## C6orf11 – WD repeat-containing protein 46 in Homo sapiens

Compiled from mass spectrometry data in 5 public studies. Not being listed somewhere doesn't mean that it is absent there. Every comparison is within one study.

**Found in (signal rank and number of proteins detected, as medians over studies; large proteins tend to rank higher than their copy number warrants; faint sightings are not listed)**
• T24 cells: no. 1800 of 5700 (1 study)
• HaCaT cells: no. 2300 of 8400 (1 study)
• GAMG cells: no. 2300 of 7400 (1 study)
• U-87 MG cells: no. 2400 of 7400 (1 study)
• podocytes: no. 1700 of 2900 (1 study)
• T2 cells: no. 2500 of 4700 (1 study)
• HMC3 cells: no. 3300 of 8200 (1 study)